Title: Uncharacterized protein (FTN_0119) in Francisella tularensis

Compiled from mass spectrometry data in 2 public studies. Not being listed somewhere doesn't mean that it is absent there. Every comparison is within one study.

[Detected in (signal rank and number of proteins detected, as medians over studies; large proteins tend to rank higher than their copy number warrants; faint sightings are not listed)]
- cultured cells  #320 of 1300 (1 study)

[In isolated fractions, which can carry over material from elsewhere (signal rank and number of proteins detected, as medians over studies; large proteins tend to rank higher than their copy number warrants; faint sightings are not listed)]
- cultured cells, membranes  #80 of 1100 (1 study)

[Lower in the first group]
- lpxD1 null mutant vs wild type, both at 18 °C [membrane-enriched fraction of Francisella tularensis subsp. novicida U112 cultures]: 2.2-fold (n=3)
- lpxL null mutant vs wild type, both at 21 °C [membrane-enriched fraction of Francisella tularensis subsp. novicida U112 cultures]: 1.6-fold (n=3)